# Bos taurus Interleukin 6 signal transducer (IL6ST)

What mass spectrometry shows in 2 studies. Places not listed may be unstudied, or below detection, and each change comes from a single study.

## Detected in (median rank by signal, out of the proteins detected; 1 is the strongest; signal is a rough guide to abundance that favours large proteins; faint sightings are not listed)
  myoblasts [#2300 of 4800 (1 study)]
  granulosa cells [#2600 of 4100 (1 study)]

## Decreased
  conventional differentiation medium vs undifferentiated myoblasts in myoblast medium — primary bovine myoblast lines derived from skeletal muscle and expanded in culture — 1.6-fold (n=2)